**Proteins captured with STXBP5 lacking its VAMP-like domain versus GFP alone in human endothelial cells**

Human endothelial cells expressed either mEGFP-tagged syntaxin-binding protein 5 (STXBP5, tomosyn) lacking its C-terminal VAMP-like domain, or mEGFP alone. The tagged proteins were captured on GFP-nanobody beads. The deleted domain resembles the R-SNARE motif of vesicle SNAREs and is thought to mediate binding of STXBP5 to syntaxins.

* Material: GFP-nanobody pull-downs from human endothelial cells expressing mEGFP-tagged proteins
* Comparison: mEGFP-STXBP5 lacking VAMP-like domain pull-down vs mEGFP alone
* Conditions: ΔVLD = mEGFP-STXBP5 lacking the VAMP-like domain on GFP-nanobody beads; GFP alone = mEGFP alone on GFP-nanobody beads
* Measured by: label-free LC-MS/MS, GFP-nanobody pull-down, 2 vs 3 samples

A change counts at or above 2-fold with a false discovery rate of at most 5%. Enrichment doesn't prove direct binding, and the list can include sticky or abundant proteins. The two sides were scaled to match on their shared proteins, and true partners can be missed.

Of 2200 proteins tested, 1 was enriched.

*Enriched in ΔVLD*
Syntaxin-binding protein 5 (STXBP5): 19000x, 2/2 agree.

No syntaxins or other SNAREs appear among the proteins passing the enrichment test with the truncated bait. This fits the view that the VAMP-like domain is needed for STXBP5 to engage syntaxins.